C14F11.6 dTDP-4-dehydrorhamnose 3,5-epimerase, Caenorhabditis elegans [Q17993]

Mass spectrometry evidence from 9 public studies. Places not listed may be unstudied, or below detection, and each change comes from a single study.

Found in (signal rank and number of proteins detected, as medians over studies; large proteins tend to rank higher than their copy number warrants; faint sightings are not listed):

dauer larva [rank 270 of 3100 (1 study)]
young adult [rank 640 of 4900 (1 study)]
larva [rank 550 of 3300 (1 study)]
whole organism [rank 1400 of 4100 (2 studies, 1100 to 1800)]
whole animal [rank 1200 of 2200 (1 study)]
whole body [rank 1800 of 4900 (2 studies, 1100 to 2600)]

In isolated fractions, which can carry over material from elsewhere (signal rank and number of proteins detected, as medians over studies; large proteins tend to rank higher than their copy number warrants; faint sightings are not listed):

whole-animal lysate, soluble fraction [rank 510 of 4000 (1 study)]

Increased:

added Sip1 vs no added chaperone [insoluble fraction of lysate from non-synchronized hsp-17 deletion Caenorhabditis elegans heated at 37 °C]: 11-fold (n=4)
daf-2(e1370) vs wild type, both at day 15 of adulthood [whole adult C. elegans worms]: 1.8-fold (n=4)

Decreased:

L3 larvae (exiting dauer) vs dauer larvae [whole daf-2(e1370) mutant Caenorhabditis elegans larvae]: 2.8-fold (n=3)
day 15 vs day 1 of adulthood, wild type [whole adult C. elegans worms]: 2.7-fold (n=4)
ncl-1 RNAi vs control RNAi at adult day 6 [whole adult Caenorhabditis elegans worms fed E. coli HT115]: 1.7-fold (n=5)
adult day 12 vs adult day 2, both control RNAi [whole adult Caenorhabditis elegans worms fed E. coli HT115]: 1.5-fold (n=5)